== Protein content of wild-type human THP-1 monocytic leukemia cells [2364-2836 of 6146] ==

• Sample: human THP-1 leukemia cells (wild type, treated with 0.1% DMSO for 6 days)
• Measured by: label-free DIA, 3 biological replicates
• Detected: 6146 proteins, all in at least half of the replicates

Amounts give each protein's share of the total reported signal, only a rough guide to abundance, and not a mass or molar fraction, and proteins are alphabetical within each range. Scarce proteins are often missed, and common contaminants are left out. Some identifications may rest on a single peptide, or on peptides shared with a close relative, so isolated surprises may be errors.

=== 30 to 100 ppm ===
• AAR2 Protein AAR2 homolog
• AARSD1 Alanyl-tRNA editing protein Aarsd1
• ACADVL Very long-chain specific acyl-CoA dehydrogenase, mitochondrial
• ACBD3 Golgi resident protein GCP60
• ACO1 Cytoplasmic aconitate hydratase
• ACSL1 Long-chain-fatty-acid--CoA ligase 1
• ADAM22 Disintegrin and metalloproteinase domain-containing protein 22
• ADD2 Beta-adducin
• AFG2A ATPase family gene 2 protein homolog A
• AGL Glycogen debranching enzyme
• AGTRAP Type-1 angiotensin II receptor-associated protein
• AHCYL1 S-adenosylhomocysteine hydrolase-like protein 1
• AIG1 Androgen-induced gene 1 protein
• AKAP8 A-kinase anchor protein 8
• AKT2 RAC-beta serine/threonine-protein kinase
• ALDH3A2 Aldehyde dehydrogenase family 3 member A2
• ALDH6A1 Methylmalonate-semialdehyde/malonate-semialdehyde dehydrogenase [acylating], mitochondrial
• ANAPC5 Anaphase-promoting complex subunit 5
• ANGEL2 Protein angel homolog 2
• ANKFY1 Rabankyrin-5
• ANKMY2 Ankyrin repeat and MYND domain-containing protein 2
• APLP2 Amyloid beta precursor like protein 2
• APOE Apolipoprotein E
• APOOL MICOS complex subunit MIC27
• ARFGAP3 ADP-ribosylation factor GTPase-activating protein 3
• ARHGAP27 Rho GTPase-activating protein 27
• ARHGAP9 Rho GTPase-activating protein 9
• ARHGEF7 Rho guanine nucleotide exchange factor 7
• ARIH1 E3 ubiquitin-protein ligase ARIH1
• ARRB1 Beta-arrestin-1
• ASCC3 Activating signal cointegrator 1 complex subunit 3
• ASPSCR1 Tether containing UBX domain for GLUT4
• ATG5 Autophagy protein 5
• ATP6AP1 V-type proton ATPase subunit S1
• ATP6AP2 Renin receptor
• ATP6V1H V-type proton ATPase subunit H
• ATRN Attractin
• B3GALT1 Beta-1,3-galactosyltransferase 1
• BLOC1S3 Biogenesis of lysosome-related organelles complex 1 subunit 3
• BRAT1 Integrator complex assembly factor BRAT1
• BRD2 Bromodomain-containing protein 2
• BROX BRO1 domain-containing protein BROX
• BTAF1 TATA-binding protein-associated factor 172
• BTN2A1 Butyrophilin subfamily 2 member A1
• C11orf87 Uncharacterized protein C11orf87
• C3 Complement C3
• C7orf50
• C9orf78 Splicing factor C9orf78
• CA8 Carbonic anhydrase-related protein
• CAMK1D Calcium/calmodulin-dependent protein kinase type 1D
• CAPN7 Calpain-7
• CCDC12 Coiled-coil domain-containing protein 12
• CCNL1 Cyclin-L1
• CCS Copper chaperone for superoxide dismutase
• CD151 CD151 antigen
• CD300A CMRF35-like molecule 8
• CD33 Myeloid cell surface antigen CD33
• CD37 Leukocyte antigen CD37
• CDC34 Ubiquitin-conjugating enzyme E2 R1
• CDK4 Cyclin-dependent kinase 4
• CEBPA CCAAT/enhancer-binding protein alpha
• CENPC Centromere protein C
• CERS6 Ceramide synthase 6
• CERT1 Ceramide transfer protein
• CHAMP1 Chromosome alignment-maintaining phosphoprotein 1
• CHCHD4 Mitochondrial intermembrane space import and assembly protein 40
• CHMP6 Charged multivesicular body protein 6
• CIAO2A Cytosolic iron-sulfur assembly component 2A
• CIP2A Protein CIP2A
• CISD3 CDGSH iron-sulfur domain-containing protein 3, mitochondrial
• CIZ1 Cip1-interacting zinc finger protein
• CKS1B Cyclin-dependent kinases regulatory subunit 1
• CLASP1 CLIP-associating protein 1
• CLEC11A C-type lectin domain family 11 member A
• CLPTM1L Lipid scramblase CLPTM1L
• CLUH Clustered mitochondria protein homolog
• CMAS N-acylneuraminate cytidylyltransferase
• CMTR1 Cap-specific mRNA (nucleoside-2'-O-)-methyltransferase 1
• CNOT2 CCR4-NOT transcription complex subunit 2
• CNTN5 Contactin-5
• COQ7 NADPH-dependent 3-demethoxyubiquinone 3-hydroxylase, mitochondrial
• COX5A Cytochrome c oxidase subunit 5A, mitochondrial
• CPT1A Carnitine O-palmitoyltransferase 1, liver isoform
• CSK Tyrosine-protein kinase CSK
• CTR9 RNA polymerase-associated protein CTR9 homolog
• CUL2 Cullin-2
• CUL4B Cullin-4B
• CWC27 Spliceosome-associated protein CWC27 homolog
• CXCR4 C-X-C chemokine receptor type 4
• CYP20A1 Cytochrome P450 20A1
• CZIB CXXC motif containing zinc binding protein
• DBI Acyl-CoA-binding protein
• DCK Deoxycytidine kinase
• DDAH1 N(G),N(G)-dimethylarginine dimethylaminohydrolase 1
• DDX19A ATP-dependent RNA helicase DDX19A
• DDX20 Probable ATP-dependent RNA helicase DDX20
• DDX24 ATP-dependent RNA helicase DDX24
• DDX3Y ATP-dependent RNA helicase DDX3Y
• DDX41 Probable ATP-dependent RNA helicase DDX41
• DDX47 Probable ATP-dependent RNA helicase DDX47
• DDX52 Probable ATP-dependent RNA helicase DDX52
• DDX56 Probable ATP-dependent RNA helicase DDX56
• DENR Density-regulated protein
• DHODH Dihydroorotate dehydrogenase (quinone), mitochondrial
• DHRS7 Dehydrogenase/reductase SDR family member 7
• DHTKD1 2-oxoadipate dehydrogenase complex component E1
• DHX29 ATP-dependent RNA helicase DHX29
• DHX38 Pre-mRNA-splicing factor ATP-dependent RNA helicase PRP16
• DPY19L1 Protein C-mannosyl-transferase DPY19L1
• EDC3 Enhancer of mRNA-decapping protein 3
• EDEM1 ER degradation-enhancing alpha-mannosidase-like protein 1
• EED Polycomb protein EED
• EEF1AKMT4-ECE2 EEF1AKMT4-ECE2 readthrough transcript protein
• EEF1E1 Eukaryotic translation elongation factor 1 epsilon-1
• EGLN1 Egl nine homolog 1
• EHD4 EH domain-containing protein 4
• EHHADH Peroxisomal bifunctional enzyme
• EI24 Etoposide-induced protein 2.4 homolog
• EIF2B2 Translation initiation factor eIF2B subunit beta
• EIF2B3 Translation initiation factor eIF2B subunit gamma
• EIF2B4 Translation initiation factor eIF2B subunit delta
• ELAC2 Zinc phosphodiesterase ELAC protein 2
• ELP3 Elongator complex protein 3
• ENO2 Gamma-enolase
• ENO3 Beta-enolase
• ENOSF1 Mitochondrial enolase superfamily member 1
• EPB41 Protein 4.1
• EVL Ena/VASP-like protein
• EXOC3 Exocyst complex component 3
• EXOSC1 Exosome complex component CSL4
• EXOSC3 Exosome complex component RRP40
• FAM210A Protein FAM210A
• FASTKD2 FAST kinase domain-containing protein 2, mitochondrial
• FASTKD5 FAST kinase domain-containing protein 5, mitochondrial
• FBXO47 F-box only protein 47
• FIS1 Mitochondrial fission 1 protein
• FRYL Protein furry homolog-like
• FTO Alpha-ketoglutarate-dependent dioxygenase FTO
• GAMT Guanidinoacetate N-methyltransferase
• GANC Neutral alpha-glucosidase C
• GBF1 Golgi-specific brefeldin A-resistance guanine nucleotide exchange factor 1
• GCLM Glutamate--cysteine ligase regulatory subunit
• GDAP2 Ganglioside-induced differentiation-associated protein 2
• GEMIN4 Gem-associated protein 4
• GFI1 Zinc finger protein Gfi-1
• GFM2 Ribosome-releasing factor 2, mitochondrial
• GGH Gamma-glutamyl hydrolase
• GIGYF2 GRB10-interacting GYF protein 2
• GINS4 DNA replication complex GINS protein SLD5
• GLS Glutaminase kidney isoform, mitochondrial
• GNA13 Guanine nucleotide-binding protein subunit alpha-13
• GNL2 Nucleolar GTP-binding protein 2
• GOLIM4 Golgi integral membrane protein 4
• GOLPH3 Golgi phosphoprotein 3
• GOSR2 Golgi SNAP receptor complex member 2
• GPATCH4 G patch domain-containing protein 4
• GPD1L Glycerol-3-phosphate dehydrogenase 1-like protein
• GPN1 GPN-loop GTPase 1
• GPX1 Glutathione peroxidase 1
• GSK3B Glycogen synthase kinase-3 beta
• GTF2B Transcription initiation factor IIB
• GTF2E1 General transcription factor IIE subunit 1
• GTF3C1 General transcription factor 3C polypeptide 1
• GTF3C2 General transcription factor 3C polypeptide 2
• GTF3C3 General transcription factor 3C polypeptide 3
• GTF3C5 General transcription factor 3C polypeptide 5
• GUSB Beta-glucuronidase
• HAGH Hydroxyacylglutathione hydrolase, mitochondrial
• HBS1L HBS1-like protein
• HCCS Holocytochrome c-type synthase
• HDHD2 Haloacid dehalogenase-like hydrolase domain-containing protein 2
• HEXIM1 Protein HEXIM1
• HIKESHI Protein Hikeshi
• HMG20B SWI/SNF-related matrix-associated actin-dependent regulator of chromatin subfamily E member 1-related
• HMOX2 Heme oxygenase 2
• HNMT Histamine N-methyltransferase
• HNRNPLL Heterogeneous nuclear ribonucleoprotein L-like
• HOMER3 Homer protein homolog 3
• HSDL2 Hydroxysteroid dehydrogenase-like protein 2
• HSPBP1 Hsp70-binding protein 1
• HVCN1 Voltage-gated hydrogen channel 1
• IAH1 Isoamyl acetate-hydrolyzing esterase 1 homolog
• IMPDH1 Inosine-5'-monophosphate dehydrogenase 1
• INTS9 Integrator complex subunit 9
• IPO9 Importin-9
• ISG15 Ubiquitin-like protein ISG15
• ITPR1 Inositol 1,4,5-trisphosphate-gated calcium channel ITPR1
• KCMF1 E3 ubiquitin-protein ligase KCMF1
• KCTD12 BTB/POZ domain-containing protein KCTD12
• KDM3A Lysine-specific demethylase 3A
• KDM4B Lysine-specific demethylase 4B
• KDSR 3-ketodihydrosphingosine reductase
• KIAA1143 Uncharacterized protein KIAA1143
• KIF11 Kinesin-like protein KIF11
• KIF22 Kinesin-like protein KIF22
• KIFC1 Kinesin-like protein KIFC1
• KNTC1 Kinetochore-associated protein 1
• KPNA4 Importin subunit alpha-3
• KYAT3 Kynurenine--oxoglutarate transaminase 3
• LANCL2 LanC-like protein 2
• LEMD2 LEM domain-containing protein 2
• LEMD3 Inner nuclear membrane protein Man1
• LGALS3 Galectin-3
• LGALS3BP Galectin-3-binding protein
• LIMA1 LIM domain and actin-binding protein 1
• LRCH3 DISP complex protein LRCH3
• LRCH4 Leucine-rich repeat and calponin homology domain-containing protein 4
• LSS Lanosterol synthase
• LY9 T-lymphocyte surface antigen Ly-9
• LYST Lysosomal-trafficking regulator
• MAIP1 m-AAA protease-interacting protein 1, mitochondrial
• MARK2 Serine/threonine-protein kinase MARK2
• MAU2 MAU2 chromatid cohesion factor homolog
• MAX Protein max
• MDK Midkine
• MEMO1 Protein MEMO1
• MEPCE 7SK snRNA methylphosphate capping enzyme
• METTL13 eEF1A lysine and N-terminal methyltransferase
• METTL14 N(6)-adenosine-methyltransferase non-catalytic subunit METTL14
• METTL3 N(6)-adenosine-methyltransferase catalytic subunit METTL3
• MGMT Methylated-DNA--protein-cysteine methyltransferase
• MIA3 Transport and Golgi organization protein 1 homolog
• MICU1 Calcium uptake protein 1, mitochondrial
• MMGT1 ER membrane protein complex subunit 5
• MPHOSPH10 U3 small nucleolar ribonucleoprotein protein MPP10
• MPHOSPH6 M-phase phosphoprotein 6
• MRPL10 Large ribosomal subunit protein uL10m
• MRPL39 Large ribosomal subunit protein mL39
• MRPL44 Large ribosomal subunit protein mL44
• MRPL47 Large ribosomal subunit protein uL29m
• MRPL58 Large ribosomal subunit protein mL62
• MRPS18A Large ribosomal subunit protein mL66
• MRPS26 Small ribosomal subunit protein mS26
• MSANTD2 Myb/SANT-like DNA-binding domain-containing protein 2
• MSH3 DNA mismatch repair protein Msh3
• MSRA Mitochondrial peptide methionine sulfoxide reductase
• MT-ATP8 ATP synthase F(0) complex subunit 8
• MTF2 Metal-response element-binding transcription factor 2
• MTHFD1L Monofunctional C1-tetrahydrofolate synthase, mitochondrial
• MTMR14 Phosphatidylinositol-3,5-bisphosphate 3-phosphatase MTMR14
• MTMR6 Phosphatidylinositol-3,5-bisphosphate 3-phosphatase MTMR6
• MVP Major vault protein
• MYADM Myeloid-associated differentiation marker
• MYD88 Myeloid differentiation primary response protein MyD88
• MYO9B Unconventional myosin-IXb
• N4BP2L2 NEDD4-binding protein 2-like 2
• NAAA N-acylethanolamine-hydrolyzing acid amidase
• NACC1 Nucleus accumbens-associated protein 1
• NCBP3 Nuclear cap-binding protein subunit 3
• NCK1 SH2/SH3 adapter protein NCK1
• NCK2 Cytoplasmic protein NCK2
• NDUFA3 NADH dehydrogenase [ubiquinone] 1 alpha subcomplex subunit 3
• NDUFAF2 NADH dehydrogenase [ubiquinone] 1 alpha subcomplex assembly factor 2
• NDUFB1 NADH dehydrogenase [ubiquinone] 1 beta subcomplex subunit 1
• NDUFS4 NADH dehydrogenase [ubiquinone] iron-sulfur protein 4, mitochondrial
• NELFA Negative elongation factor A
• NELFB Negative elongation factor B
• NGDN Neuroguidin
• NIT1 Deaminated glutathione amidase
• NKTR NK-tumor recognition protein
• NLRP2 NACHT, LRR and PYD domains-containing protein 2
• NOB1 RNA-binding protein NOB1
• NOL12 Nucleolar protein 12
• NOL7 U3 small nucleolar RNA-associated protein NOL7
• NOL9 Polynucleotide 5'-hydroxyl-kinase NOL9
• NPAS2 Neuronal PAS domain-containing protein 2
• NPVF Pro-FMRFamide-related neuropeptide VF
• NUB1 NEDD8 ultimate buster 1
• NUDT19 Acyl-coenzyme A diphosphatase NUDT19
• NUP153 Nuclear pore complex protein Nup153
• NUP160 Nuclear pore complex protein Nup160
• NUP188 Nucleoporin NUP188
• NUP58 Nucleoporin p58/p45
• NUP62 Nuclear pore glycoprotein p62
• NUP88 Nuclear pore complex protein Nup88
• ODAD4 Outer dynein arm-docking complex subunit 4
• OGFR Opioid growth factor receptor
• OPA3 Optic atrophy 3 protein
• ORC2 Origin recognition complex subunit 2
• OTUD4 OTU domain-containing protein 4
• OTULIN Ubiquitin thioesterase otulin
• PAFAH1B2 Platelet-activating factor acetylhydrolase IB subunit alpha2
• PAK1IP1 p21-activated protein kinase-interacting protein 1
• PAPOLA Poly(A) polymerase alpha
• PATE3 Prostate and testis expressed protein 3
• PBDC1 Protein PBDC1
• PCCA Propionyl-CoA carboxylase alpha chain, mitochondrial
• PCCB Propionyl-CoA carboxylase beta chain, mitochondrial
• PCLAF PCNA-associated factor
• PDPR Pyruvate dehydrogenase phosphatase regulatory subunit, mitochondrial
• PEX3 Peroxisomal biogenesis factor 3
• PEX6 Peroxisomal ATPase PEX6
• PFDN6 Prefoldin subunit 6
• PHF10 PHD finger protein 10
• PHKA1 Phosphorylase b kinase regulatory subunit alpha, skeletal muscle isoform
• PIGK GPI-anchor transamidase
• PIN1 Peptidyl-prolyl cis-trans isomerase NIMA-interacting 1
• PIP4K2C Phosphatidylinositol 5-phosphate 4-kinase type-2 gamma
• PLCG1 1-phosphatidylinositol 4,5-bisphosphate phosphodiesterase gamma-1
• PLOD3 Multifunctional procollagen lysine hydroxylase and glycosyltransferase LH3
• PLPP3 Phospholipid phosphatase 3
• PLSCR1 Phospholipid scramblase 1
• PLXNB2 Plexin-B2
• POLD3 DNA polymerase delta subunit 3
• POLDIP2 Polymerase delta-interacting protein 2
• POLR1B DNA-directed RNA polymerase I subunit RPA2
• POLR1F DNA-directed RNA polymerase I subunit RPA43
• POLR1G DNA-directed RNA polymerase I subunit RPA34
• POLR2H DNA-directed RNA polymerases I, II, and III subunit RPABC3
• POMT2 Protein O-mannosyl-transferase 2
• POU2F1 POU domain, class 2, transcription factor 1
• PPIP5K2 Inositol hexakisphosphate and diphosphoinositol-pentakisphosphate kinase 2
• PPP1R10 Serine/threonine-protein phosphatase 1 regulatory subunit 10
• PPP1R12A Protein phosphatase 1 regulatory subunit 12A
• PPP1R14B Protein phosphatase 1 regulatory subunit 14B
• PPP1R27 Protein phosphatase 1 regulatory subunit 27
• PPP2R5E Serine/threonine-protein phosphatase 2A 56 kDa regulatory subunit epsilon isoform
• PPP4R2 Serine/threonine-protein phosphatase 4 regulatory subunit 2
• PPP6R3 Serine/threonine-protein phosphatase 6 regulatory subunit 3
• PPWD1 Peptidylprolyl isomerase domain and WD repeat-containing protein 1
• PRAM1 PML-RARA-regulated adapter molecule 1
• PRCD Photoreceptor disk component PRCD
• PREPL Prolyl endopeptidase-like
• PRKRA Interferon-inducible double-stranded RNA-dependent protein kinase activator A
• PRPSAP2 Phosphoribosyl pyrophosphate synthase-associated protein 2
• PRXL2A Peroxiredoxin-like 2A
• PSME3IP1 PSME3-interacting protein
• PSPH Phosphoserine phosphatase
• PTDSS1 Phosphatidylserine synthase 1
• PTER N-acetyltaurine hydrolase
• PTPN12 Tyrosine-protein phosphatase non-receptor type 12
• PTPN23 Tyrosine-protein phosphatase non-receptor type 23
• PUS7 Pseudouridylate synthase 7 homolog
• RAB11FIP1 Rab11 family-interacting protein 1
• RAB32 Ras-related protein Rab-32
• RAB44 Ras-related protein Rab-44
• RABGGTA Geranylgeranyl transferase type-2 subunit alpha
• RABL3 Rab-like protein 3
• RAF1 RAF proto-oncogene serine/threonine-protein kinase
• RALA Ras-related protein Ral-A
• RAP2B Ras-related protein Rap-2b
• RASGRP2 RAS guanyl-releasing protein 2
• RBM10
• RBM19 Probable RNA-binding protein 19
• RBM47 RNA-binding protein 47
• RCC1L RCC1-like G exchanging factor-like protein
• RDX Radixin
• RFC2 Replication factor C subunit 2
• RGS19 Regulator of G-protein signaling 19
• RIOK1 Serine/threonine-protein kinase RIO1
• RLF Zinc finger protein Rlf
• RNPS1 RNA-binding protein with serine-rich domain 1
• ROCK2 Rho-associated protein kinase 2
• RPAP3 RNA polymerase II-associated protein 3
• RPL26L1 Ribosomal protein uL24-like
• RPP40 Ribonuclease P protein subunit p40
• RPTOR Regulatory-associated protein of mTOR
• RRM2 Ribonucleoside-diphosphate reductase subunit M2
• RSBN1 Lysine-specific demethylase 9
• RUNX1 Runt-related transcription factor 1
• S100P Protein S100-P
• SAAL1 Protein SAAL1
• SARS2 Serine--tRNA ligase, mitochondrial
• SCLY Selenocysteine lyase
• SCPEP1 Retinoid-inducible serine carboxypeptidase
• SCRIB
• SDF2 Stromal cell-derived factor 2
• SDF2L1 Stromal cell-derived factor 2-like protein 1
• SDSL Serine dehydratase-like
• SEC24D Protein transport protein Sec24D
• SERPINA9 Serpin A9
• SERPINB9 Serpin B9
• SETD3 Actin-histidine N-methyltransferase
• SF3B5 Splicing factor 3B subunit 5
• SFT2D2 Vesicle transport protein SFT2B
• SHTN1 Shootin-1
• SIL1 Nucleotide exchange factor SIL1
• SIRPA Tyrosine-protein phosphatase non-receptor type substrate 1
• SKIC2 Superkiller complex protein 2
• SKIC3 Superkiller complex protein 3
• SLC25A6 ADP/ATP translocase 3
• SLC4A1AP Kanadaptin
• SMAD2 Mothers against decapentaplegic homolog 2
• SMAP1 Stromal membrane-associated protein 1
• SMARCA2 SWI/SNF-related matrix-associated actin-dependent regulator of chromatin subfamily A member 2
• SMC6 Structural maintenance of chromosomes protein 6
• SNAP23 Synaptosomal-associated protein 23
• SNRPB Small nuclear ribonucleoprotein-associated proteins B and B'
• SNRPE Small nuclear ribonucleoprotein E
• SNTB1 Beta-1-syntrophin
• SP1 Transcription factor Sp1
• SPC25 Kinetochore protein Spc25
• SPOUT1 28S rRNA (uridine-N(3))-methyltransferase
• SRM Spermidine synthase
• STAT5B Signal transducer and activator of transcription 5B
• STING1 Stimulator of interferon genes protein
• STRN Striatin
• STUB1 E3 ubiquitin-protein ligase CHIP
• STX6 Syntaxin-6
• SWAP70 Switch-associated protein 70
• TAB1 TGF-beta-activated kinase 1 and MAP3K7-binding protein 1
• TAP1 Antigen peptide transporter 1
• TAPBPL Tapasin-related protein
• TARS2 Threonine--tRNA ligase, mitochondrial
• TBC1D5 TBC1 domain family member 5
• TBK1 Serine/threonine-protein kinase TBK1
• TDRD7 Tudor domain-containing protein 7
• TELO2 Telomere length regulation protein TEL2 homolog
• TEX10 Testis-expressed protein 10
• TKFC Triokinase/FMN cyclase
• TLCD3B Ceramide synthase
• TMEM41A Transmembrane protein 41A
• TMEM70 Transmembrane protein 70, mitochondrial
• TOM1 Target of Myb1 membrane trafficking protein
• TRA2A Transformer-2 protein homolog alpha
• TRAPPC2L Trafficking protein particle complex subunit 2-like protein
• TRAPPC6B Trafficking protein particle complex subunit 6B
• TRIM21 E3 ubiquitin-protein ligase TRIM21
• TRIM22 E3 ubiquitin-protein ligase TRIM22
• TRIM75 Tripartite motif-containing protein 75
• TRIP12 E3 ubiquitin-protein ligase TRIP12
• TRIP6 Thyroid receptor-interacting protein 6
• TRMT6 tRNA (adenine(58)-N(1))-methyltransferase non-catalytic subunit TRM6
• TSG101 Tumor susceptibility gene 101 protein
• TTC4 Tetratricopeptide repeat protein 4
• TUBGCP2 Gamma-tubulin complex component 2
• TXNIP Thioredoxin-interacting protein
• TYMS Thymidylate synthase
• UAP1L1 UDP-N-acetylhexosamine pyrophosphorylase-like protein 1
• UBE3A Ubiquitin-protein ligase E3A
• UBL4A Ubiquitin-like protein 4A
• UBR7 Putative E3 ubiquitin-protein ligase UBR7
• UBTFL1 Upstream-binding factor 1-like protein 1
• UCHL3 Ubiquitin carboxyl-terminal hydrolase isozyme L3
• UCHL5 Ubiquitin carboxyl-terminal hydrolase isozyme L5
• UFD1 Ubiquitin recognition factor in ER-associated degradation protein 1
• UHRF2 E3 ubiquitin-protein ligase UHRF2
• UPF2 Regulator of nonsense transcripts 2
• UQCC1 Ubiquinol-cytochrome c reductase complex assembly factor 1
• UROD Uroporphyrinogen decarboxylase
• USP15 Ubiquitin carboxyl-terminal hydrolase 15
• USP24 Ubiquitin carboxyl-terminal hydrolase 24
• USP36 Ubiquitin carboxyl-terminal hydrolase 36
• USP48 Ubiquitin carboxyl-terminal hydrolase 48
• UTP15 U3 small nucleolar RNA-associated protein 15 homolog
• UTP18 U3 small nucleolar RNA-associated protein 18 homolog
• UTP6 U3 small nucleolar RNA-associated protein 6 homolog
• VAC14 Protein VAC14 homolog
• VKORC1L1 Vitamin K epoxide reductase complex subunit 1-like protein 1
• VPS26A Vacuolar protein sorting-associated protein 26A
• VPS52 Vacuolar protein sorting-associated protein 52 homolog
• VRK1 Serine/threonine-protein kinase VRK1
• VSIR V-type immunoglobulin domain-containing suppressor of T-cell activation
• WASHC2A WASH complex subunit 2A
• WDHD1 WD repeat and HMG-box DNA-binding protein 1
• WDR11 WD repeat-containing protein 11
• WDR91 WD repeat-containing protein 91
• WTAP Pre-mRNA-splicing regulator WTAP
• XPO7 Exportin-7
• XRCC4 DNA repair protein XRCC4
• YARS2 Tyrosine--tRNA ligase, mitochondrial
• YKT6 Synaptobrevin homolog YKT6
• YTHDC1 YTH domain-containing protein 1
• YTHDC2 3'-5' RNA helicase YTHDC2
• ZAN Zonadhesin
• ZC3H18 Zinc finger CCCH domain-containing protein 18
• ZMYM3 Zinc finger MYM-type protein 3
• ZMYND8 MYND-type zinc finger-containing chromatin reader ZMYND8
• ZNF233 Zinc finger protein 233
• ZNF330 Zinc finger protein 330
• ZNF512 Zinc finger protein 512
• ZNF516 Zinc finger protein 516
• ZW10 Centromere/kinetochore protein zw10 homolog